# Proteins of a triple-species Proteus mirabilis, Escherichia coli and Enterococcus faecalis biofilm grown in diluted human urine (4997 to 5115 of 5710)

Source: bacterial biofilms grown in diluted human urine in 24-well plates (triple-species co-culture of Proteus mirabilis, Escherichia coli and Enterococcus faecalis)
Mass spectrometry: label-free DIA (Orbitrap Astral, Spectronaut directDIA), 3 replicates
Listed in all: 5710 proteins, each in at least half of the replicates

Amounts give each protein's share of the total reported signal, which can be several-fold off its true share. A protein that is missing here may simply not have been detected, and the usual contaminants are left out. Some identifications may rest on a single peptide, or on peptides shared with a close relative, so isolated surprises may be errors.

{"Rank": 4997, "Gene or accession": "WP_000193393.1", "Name": "shikimate kinase AroL", "Organism": "", "Share (ppm)": 6.6, "Detected in": "3/3"}
{"Rank": 4998, "Gene or accession": "WP_004248058.1", "Name": "MetQ/NlpA family lipoprotein", "Organism": "", "Share (ppm)": 6.5, "Detected in": "3/3"}
{"Rank": 4999, "Gene or accession": "cysI", "Name": "Sulfite reductase [NADPH] hemoprotein beta-component", "Organism": "Escherichia coli", "Share (ppm)": 6.5, "Detected in": "3/3"}
{"Rank": 5000, "Gene or accession": "ybiX", "Name": "PKHD-type hydroxylase YbiX", "Organism": "Escherichia coli", "Share (ppm)": 6.5, "Detected in": "3/3"}
{"Rank": 5001, "Gene or accession": "WP_232504889.1", "Name": "", "Organism": "", "Share (ppm)": 6.5, "Detected in": "3/3"}
{"Rank": 5002, "Gene or accession": "WP_004243020.1", "Name": "electron transport complex subunit RsxB", "Organism": "", "Share (ppm)": 6.5, "Detected in": "3/3"}
{"Rank": 5003, "Gene or accession": "WP_001211011.1", "Name": "YobH family protein", "Organism": "", "Share (ppm)": 6.5, "Detected in": "3/3"}
{"Rank": 5004, "Gene or accession": "WP_004250017.1", "Name": "hypothetical protein", "Organism": "", "Share (ppm)": 6.5, "Detected in": "2/3"}
{"Rank": 5005, "Gene or accession": "sstT", "Name": "Serine/threonine transporter SstT", "Organism": "Escherichia coli", "Share (ppm)": 6.5, "Detected in": "3/3"}
{"Rank": 5006, "Gene or accession": "WP_000930891.1", "Name": "thioesterase family protein", "Organism": "", "Share (ppm)": 6.5, "Detected in": "3/3"}
{"Rank": 5007, "Gene or accession": "WP_001065677.1", "Name": "adenine deaminase", "Organism": "", "Share (ppm)": 6.5, "Detected in": "3/3"}
{"Rank": 5008, "Gene or accession": "WP_000126500.1", "Name": "two-component response regulator DpiA", "Organism": "", "Share (ppm)": 6.5, "Detected in": "3/3"}
{"Rank": 5009, "Gene or accession": "WP_000628655.1", "Name": "HTH-type transcriptional regulator GalS", "Organism": "", "Share (ppm)": 6.4, "Detected in": "3/3"}
{"Rank": 5010, "Gene or accession": "WP_000132446.1", "Name": "ABC transporter ATP-binding protein", "Organism": "", "Share (ppm)": 6.4, "Detected in": "3/3"}
{"Rank": 5011, "Gene or accession": "WP_000903381.1", "Name": "sulfurtransferase complex subunit TusB", "Organism": "", "Share (ppm)": 6.4, "Detected in": "3/3"}
{"Rank": 5012, "Gene or accession": "WP_012368252.1", "Name": "", "Organism": "", "Share (ppm)": 6.4, "Detected in": "3/3"}
{"Rank": 5013, "Gene or accession": "ureA", "Name": "Urease subunit gamma", "Organism": "Proteus mirabilis", "Share (ppm)": 6.4, "Detected in": "3/3"}
{"Rank": 5014, "Gene or accession": "WP_004242881.1", "Name": "ABC transporter permease", "Organism": "", "Share (ppm)": 6.4, "Detected in": "2/3"}
{"Rank": 5015, "Gene or accession": "WP_000013046.1", "Name": "aspartate carbamoyltransferase", "Organism": "", "Share (ppm)": 6.4, "Detected in": "3/3"}
{"Rank": 5016, "Gene or accession": "WP_001266320.1", "Name": "biofilm formation regulator HmsP", "Organism": "", "Share (ppm)": 6.4, "Detected in": "3/3"}
{"Rank": 5017, "Gene or accession": "WP_001298119.1", "Name": "dicarboxylate transporter/tellurite-resistance protein TehA", "Organism": "", "Share (ppm)": 6.4, "Detected in": "3/3"}
{"Rank": 5018, "Gene or accession": "WP_000970324.1", "Name": "NfeD family protein", "Organism": "", "Share (ppm)": 6.3, "Detected in": "2/3"}
{"Rank": 5019, "Gene or accession": "WP_000224470.1", "Name": "ribose operon transcriptional repressor RbsR", "Organism": "", "Share (ppm)": 6.3, "Detected in": "3/3"}
{"Rank": 5020, "Gene or accession": "WP_004242916.1", "Name": "methylated-DNA--[protein]-cysteine S-methyltransferase", "Organism": "", "Share (ppm)": 6.3, "Detected in": "3/3"}
{"Rank": 5021, "Gene or accession": "WP_000179501.1", "Name": "mal regulon transcriptional regulator MalI", "Organism": "", "Share (ppm)": 6.3, "Detected in": "3/3"}
{"Rank": 5022, "Gene or accession": "betA", "Name": "Oxygen-dependent choline dehydrogenase", "Organism": "Escherichia coli", "Share (ppm)": 6.3, "Detected in": "3/3"}
{"Rank": 5023, "Gene or accession": "WP_001298046.1", "Name": "YfcC family protein", "Organism": "", "Share (ppm)": 6.3, "Detected in": "2/3"}
{"Rank": 5024, "Gene or accession": "WP_000760323.1", "Name": "membrane-bound lytic murein transglycosylase MltC", "Organism": "", "Share (ppm)": 6.3, "Detected in": "3/3"}
{"Rank": 5025, "Gene or accession": "WP_012368745.1", "Name": "pirin family protein", "Organism": "", "Share (ppm)": 6.3, "Detected in": "3/3"}
{"Rank": 5026, "Gene or accession": "gsiA", "Name": "Glutathione import ATP-binding protein GsiA", "Organism": "Escherichia coli", "Share (ppm)": 6.3, "Detected in": "3/3"}
{"Rank": 5027, "Gene or accession": "WP_004247249.1", "Name": "primosomal replication protein", "Organism": "", "Share (ppm)": 6.3, "Detected in": "3/3"}
{"Rank": 5028, "Gene or accession": "WP_012368041.1", "Name": "two-component system sensor histidine kinase BaeS", "Organism": "", "Share (ppm)": 6.3, "Detected in": "3/3"}
{"Rank": 5029, "Gene or accession": "WP_001304662.1", "Name": "PTS trehalose transporter subunit IIBC", "Organism": "", "Share (ppm)": 6.3, "Detected in": "3/3"}
{"Rank": 5030, "Gene or accession": "WP_000470718.1", "Name": "LysR substrate-binding domain-containing protein", "Organism": "", "Share (ppm)": 6.3, "Detected in": "3/3"}
{"Rank": 5031, "Gene or accession": "WP_000673390.1", "Name": "quorum sensing histidine kinase QseC", "Organism": "", "Share (ppm)": 6.3, "Detected in": "3/3"}
{"Rank": 5032, "Gene or accession": "WP_000654937.1", "Name": "P fimbrial usher protein PapC", "Organism": "", "Share (ppm)": 6.3, "Detected in": "3/3"}
{"Rank": 5033, "Gene or accession": "WP_000070131.1", "Name": "ABC transporter permease", "Organism": "", "Share (ppm)": 6.2, "Detected in": "3/3"}
{"Rank": 5034, "Gene or accession": "WP_001090357.1", "Name": "sulfate adenylyltransferase subunit CysN", "Organism": "", "Share (ppm)": 6.2, "Detected in": "3/3"}
{"Rank": 5035, "Gene or accession": "WP_000118512.1", "Name": "NADH-quinone oxidoreductase subunit NuoH", "Organism": "", "Share (ppm)": 6.2, "Detected in": "3/3"}
{"Rank": 5036, "Gene or accession": "WP_004245007.1", "Name": "MASE1 domain-containing protein", "Organism": "", "Share (ppm)": 6.2, "Detected in": "3/3"}
{"Rank": 5037, "Gene or accession": "WP_001001003.1", "Name": "propanediol utilization system methionine adenosyltransferase GrpR", "Organism": "", "Share (ppm)": 6.2, "Detected in": "3/3"}
{"Rank": 5038, "Gene or accession": "WP_000758684.1", "Name": "", "Organism": "", "Share (ppm)": 6.2, "Detected in": "3/3"}
{"Rank": 5039, "Gene or accession": "WP_000916763.1", "Name": "DNA polymerase III subunit theta", "Organism": "", "Share (ppm)": 6.2, "Detected in": "3/3"}
{"Rank": 5040, "Gene or accession": "WP_012368538.1", "Name": "two-component system sensor histidine kinase EnvZ", "Organism": "", "Share (ppm)": 6.2, "Detected in": "3/3"}
{"Rank": 5041, "Gene or accession": "WP_012368855.1", "Name": "FecR domain-containing protein", "Organism": "", "Share (ppm)": 6.2, "Detected in": "3/3"}
{"Rank": 5042, "Gene or accession": "WP_001192298.1", "Name": "cell division protein ZapE", "Organism": "", "Share (ppm)": 6.2, "Detected in": "3/3"}
{"Rank": 5043, "Gene or accession": "WP_001296284.1", "Name": "GDP-mannose pyrophosphatase NudK", "Organism": "", "Share (ppm)": 6.2, "Detected in": "3/3"}
{"Rank": 5044, "Gene or accession": "WP_012368139.1", "Name": "", "Organism": "", "Share (ppm)": 6.2, "Detected in": "3/3"}
{"Rank": 5045, "Gene or accession": "WP_000062878.1", "Name": "transcriptional activator NhaR", "Organism": "", "Share (ppm)": 6.2, "Detected in": "3/3"}
{"Rank": 5046, "Gene or accession": "zapC", "Name": "Cell division protein ZapC", "Organism": "Proteus mirabilis", "Share (ppm)": 6.1, "Detected in": "3/3"}
{"Rank": 5047, "Gene or accession": "WP_000893603.1", "Name": "phosphate regulon sensor histidine kinase PhoR", "Organism": "", "Share (ppm)": 6.1, "Detected in": "3/3"}
{"Rank": 5048, "Gene or accession": "astB", "Name": "N-succinylarginine dihydrolase", "Organism": "Escherichia coli", "Share (ppm)": 6.1, "Detected in": "3/3"}
{"Rank": 5049, "Gene or accession": "WP_000938855.1", "Name": "dipeptide ABC transporter permease DppB", "Organism": "", "Share (ppm)": 6.1, "Detected in": "3/3"}
{"Rank": 5050, "Gene or accession": "WP_001006866.1", "Name": "YebO family protein", "Organism": "", "Share (ppm)": 6.1, "Detected in": "3/3"}
{"Rank": 5051, "Gene or accession": "rlmC", "Name": "23S rRNA (uracil(747)-C(5))-methyltransferase RlmC", "Organism": "Escherichia coli", "Share (ppm)": 6.1, "Detected in": "3/3"}
{"Rank": 5052, "Gene or accession": "WP_012368810.1", "Name": "", "Organism": "", "Share (ppm)": 6.1, "Detected in": "2/3"}
{"Rank": 5053, "Gene or accession": "WP_000667429.1", "Name": "PfkB family carbohydrate kinase", "Organism": "", "Share (ppm)": 6.1, "Detected in": "3/3"}
{"Rank": 5054, "Gene or accession": "WP_000524076.1", "Name": "carboxymuconolactone decarboxylase family protein", "Organism": "", "Share (ppm)": 6.1, "Detected in": "3/3"}
{"Rank": 5055, "Gene or accession": "WP_004242905.1", "Name": "dihydrodipicolinate synthase family protein", "Organism": "", "Share (ppm)": 6.1, "Detected in": "3/3"}
{"Rank": 5056, "Gene or accession": "WP_001259692.1", "Name": "phospholipase A", "Organism": "", "Share (ppm)": 6, "Detected in": "3/3"}
{"Rank": 5057, "Gene or accession": "WP_002356348.1", "Name": "helix-turn-helix domain-containing protein", "Organism": "", "Share (ppm)": 6, "Detected in": "3/3"}
{"Rank": 5058, "Gene or accession": "WP_000449449.1", "Name": "YhbP family protein", "Organism": "", "Share (ppm)": 6, "Detected in": "2/3"}
{"Rank": 5059, "Gene or accession": "WP_012368790.1", "Name": "", "Organism": "", "Share (ppm)": 6, "Detected in": "3/3"}
{"Rank": 5060, "Gene or accession": "WP_000416159.1", "Name": "LacI family DNA-binding transcriptional regulator", "Organism": "", "Share (ppm)": 6, "Detected in": "3/3"}
{"Rank": 5061, "Gene or accession": "WP_002392336.1", "Name": "membrane protein", "Organism": "", "Share (ppm)": 6, "Detected in": "3/3"}
{"Rank": 5062, "Gene or accession": "WP_000270369.1", "Name": "secondary thiamine-phosphate synthase enzyme YjbQ", "Organism": "", "Share (ppm)": 6, "Detected in": "3/3"}
{"Rank": 5063, "Gene or accession": "WP_000884933.1", "Name": "DNA oxidative demethylase AlkB", "Organism": "", "Share (ppm)": 6, "Detected in": "3/3"}
{"Rank": 5064, "Gene or accession": "WP_004245484.1", "Name": "flavodoxin", "Organism": "", "Share (ppm)": 6, "Detected in": "3/3"}
{"Rank": 5065, "Gene or accession": "WP_000879110.1", "Name": "lipopolysaccharide core heptose(II)-phosphate phosphatase Ais", "Organism": "", "Share (ppm)": 6, "Detected in": "3/3"}
{"Rank": 5066, "Gene or accession": "WP_000046817.1", "Name": "23S rRNA (uracil(1939)-C(5))-methyltransferase RlmD", "Organism": "", "Share (ppm)": 6, "Detected in": "3/3"}
{"Rank": 5067, "Gene or accession": "WP_012367733.1", "Name": "hypothetical protein", "Organism": "", "Share (ppm)": 6, "Detected in": "3/3"}
{"Rank": 5068, "Gene or accession": "WP_001468003.1", "Name": "colibactin non-ribosomal peptide synthetase ClbJ", "Organism": "", "Share (ppm)": 6, "Detected in": "3/3"}
{"Rank": 5069, "Gene or accession": "WP_000101737.1", "Name": "multidrug efflux transporter transcriptional repressor AcrR", "Organism": "", "Share (ppm)": 5.9, "Detected in": "3/3"}
{"Rank": 5070, "Gene or accession": "WP_041707152.1", "Name": "type IV toxin-antitoxin system AbiEi family antitoxin", "Organism": "", "Share (ppm)": 5.9, "Detected in": "3/3"}
{"Rank": 5071, "Gene or accession": "WP_000147023.1", "Name": "", "Organism": "", "Share (ppm)": 5.9, "Detected in": "3/3"}
{"Rank": 5072, "Gene or accession": "WP_001236822.1", "Name": "", "Organism": "", "Share (ppm)": 5.9, "Detected in": "3/3"}
{"Rank": 5073, "Gene or accession": "WP_000564738.1", "Name": "tRNA 5-methoxyuridine(34)/uridine 5-oxyacetic acid(34) synthase CmoB", "Organism": "", "Share (ppm)": 5.9, "Detected in": "3/3"}
{"Rank": 5074, "Gene or accession": "WP_000832235.1", "Name": "", "Organism": "", "Share (ppm)": 5.9, "Detected in": "3/3"}
{"Rank": 5075, "Gene or accession": "WP_014524959.1", "Name": "", "Organism": "", "Share (ppm)": 5.9, "Detected in": "3/3"}
{"Rank": 5076, "Gene or accession": "WP_004251833.1", "Name": "two-component system sensor histidine kinase PhoQ", "Organism": "", "Share (ppm)": 5.9, "Detected in": "3/3"}
{"Rank": 5077, "Gene or accession": "WP_000774735.1", "Name": "amino acid permease", "Organism": "", "Share (ppm)": 5.9, "Detected in": "3/3"}
{"Rank": 5078, "Gene or accession": "WP_001305044.1", "Name": "1,4-dihydroxy-2-naphthoate polyprenyltransferase", "Organism": "", "Share (ppm)": 5.9, "Detected in": "2/3"}
{"Rank": 5079, "Gene or accession": "WP_004245803.1", "Name": "BamA/TamA family outer membrane protein", "Organism": "", "Share (ppm)": 5.9, "Detected in": "3/3"}
{"Rank": 5080, "Gene or accession": "WP_000702866.1", "Name": "alpha-xylosidase", "Organism": "", "Share (ppm)": 5.9, "Detected in": "3/3"}
{"Rank": 5081, "Gene or accession": "WP_000424855.1", "Name": "fructose-6-phosphate aldolase", "Organism": "", "Share (ppm)": 5.9, "Detected in": "3/3"}
{"Rank": 5082, "Gene or accession": "WP_002355015.1", "Name": "thioredoxin family protein", "Organism": "", "Share (ppm)": 5.9, "Detected in": "3/3"}
{"Rank": 5083, "Gene or accession": "purL", "Name": "Phosphoribosylformylglycinamidine synthase", "Organism": "Escherichia coli", "Share (ppm)": 5.9, "Detected in": "3/3"}
{"Rank": 5084, "Gene or accession": "WP_002356596.1", "Name": "XdhC/CoxI family protein", "Organism": "", "Share (ppm)": 5.9, "Detected in": "3/3"}
{"Rank": 5085, "Gene or accession": "WP_000185758.1", "Name": "MMPL family transporter", "Organism": "", "Share (ppm)": 5.8, "Detected in": "3/3"}
{"Rank": 5086, "Gene or accession": "WP_004248329.1", "Name": "flagellar protein export ATPase FliI", "Organism": "", "Share (ppm)": 5.8, "Detected in": "3/3"}
{"Rank": 5087, "Gene or accession": "WP_002354788.1", "Name": "hypothetical protein", "Organism": "", "Share (ppm)": 5.8, "Detected in": "3/3"}
{"Rank": 5088, "Gene or accession": "WP_000634259.1", "Name": "glycosyltransferase family 4 protein", "Organism": "", "Share (ppm)": 5.8, "Detected in": "3/3"}
{"Rank": 5089, "Gene or accession": "WP_012368646.1", "Name": "", "Organism": "", "Share (ppm)": 5.8, "Detected in": "3/3"}
{"Rank": 5090, "Gene or accession": "WP_004243024.1", "Name": "electron transport complex subunit E", "Organism": "", "Share (ppm)": 5.8, "Detected in": "3/3"}
{"Rank": 5091, "Gene or accession": "WP_012367825.1", "Name": "", "Organism": "", "Share (ppm)": 5.8, "Detected in": "3/3"}
{"Rank": 5092, "Gene or accession": "WP_012368246.1", "Name": "SprT family zinc-dependent metalloprotease", "Organism": "", "Share (ppm)": 5.8, "Detected in": "2/3"}
{"Rank": 5093, "Gene or accession": "WP_000012245.1", "Name": "guanine deaminase", "Organism": "", "Share (ppm)": 5.7, "Detected in": "3/3"}
{"Rank": 5094, "Gene or accession": "WP_000831543.1", "Name": "DUF1190 family protein", "Organism": "", "Share (ppm)": 5.7, "Detected in": "3/3"}
{"Rank": 5095, "Gene or accession": "WP_000124284.1", "Name": "ABC transporter permease", "Organism": "", "Share (ppm)": 5.7, "Detected in": "3/3"}
{"Rank": 5096, "Gene or accession": "WP_000264777.1", "Name": "tRNA (guanosine(37)-N1)-methyltransferase TrmD", "Organism": "", "Share (ppm)": 5.7, "Detected in": "3/3"}
{"Rank": 5097, "Gene or accession": "WP_000114648.1", "Name": "succinate--CoA ligase subunit alpha", "Organism": "", "Share (ppm)": 5.7, "Detected in": "3/3"}
{"Rank": 5098, "Gene or accession": "WP_000464491.1", "Name": "arginine ABC transporter permease ArtM", "Organism": "", "Share (ppm)": 5.7, "Detected in": "3/3"}
{"Rank": 5099, "Gene or accession": "WP_000148537.1", "Name": "sigma-54-dependent response regulator transcription factor ZraR", "Organism": "", "Share (ppm)": 5.7, "Detected in": "3/3"}
{"Rank": 5100, "Gene or accession": "WP_002357488.1", "Name": "tyrosine recombinase XerC", "Organism": "", "Share (ppm)": 5.7, "Detected in": "3/3"}
{"Rank": 5101, "Gene or accession": "WP_012367907.1", "Name": "AEC family transporter", "Organism": "", "Share (ppm)": 5.7, "Detected in": "3/3"}
{"Rank": 5102, "Gene or accession": "WP_000702529.1", "Name": "nitrate reductase subunit beta", "Organism": "", "Share (ppm)": 5.7, "Detected in": "3/3"}
{"Rank": 5103, "Gene or accession": "WP_001264434.1", "Name": "D-phenylhydantoinase", "Organism": "", "Share (ppm)": 5.7, "Detected in": "2/3"}
{"Rank": 5104, "Gene or accession": "WP_012367916.1", "Name": "", "Organism": "", "Share (ppm)": 5.7, "Detected in": "3/3"}
{"Rank": 5105, "Gene or accession": "WP_004247531.1", "Name": "OprD family outer membrane porin", "Organism": "", "Share (ppm)": 5.7, "Detected in": "3/3"}
{"Rank": 5106, "Gene or accession": "WP_001060030.1", "Name": "MurR/RpiR family transcriptional regulator", "Organism": "", "Share (ppm)": 5.7, "Detected in": "3/3"}
{"Rank": 5107, "Gene or accession": "WP_000888713.1", "Name": "colanic acid biosynthesis acetyltransferase WcaB", "Organism": "", "Share (ppm)": 5.6, "Detected in": "2/3"}
{"Rank": 5108, "Gene or accession": "WP_001295435.1", "Name": "", "Organism": "", "Share (ppm)": 5.6, "Detected in": "3/3"}
{"Rank": 5109, "Gene or accession": "WP_001111047.1", "Name": "ethanolamine utilization microcompartment protein EutL", "Organism": "", "Share (ppm)": 5.6, "Detected in": "3/3"}
{"Rank": 5110, "Gene or accession": "WP_004251632.1", "Name": "carboxymuconolactone decarboxylase family protein", "Organism": "", "Share (ppm)": 5.6, "Detected in": "3/3"}
{"Rank": 5111, "Gene or accession": "yidZ", "Name": "HTH-type transcriptional regulator YidZ", "Organism": "Escherichia coli", "Share (ppm)": 5.6, "Detected in": "3/3"}
{"Rank": 5112, "Gene or accession": "WP_004246847.1", "Name": "HAMP domain-containing protein", "Organism": "", "Share (ppm)": 5.6, "Detected in": "3/3"}
{"Rank": 5113, "Gene or accession": "WP_001298208.1", "Name": "peptidoglycan glycosyltransferase/peptidoglycan DD-transpeptidase MrcA", "Organism": "", "Share (ppm)": 5.6, "Detected in": "3/3"}
{"Rank": 5114, "Gene or accession": "WP_001191031.1", "Name": "DUF4186 domain-containing protein", "Organism": "", "Share (ppm)": 5.6, "Detected in": "2/3"}
{"Rank": 5115, "Gene or accession": "WP_000678402.1", "Name": "ATP-dependent DNA helicase RecG", "Organism": "", "Share (ppm)": 5.6, "Detected in": "3/3"}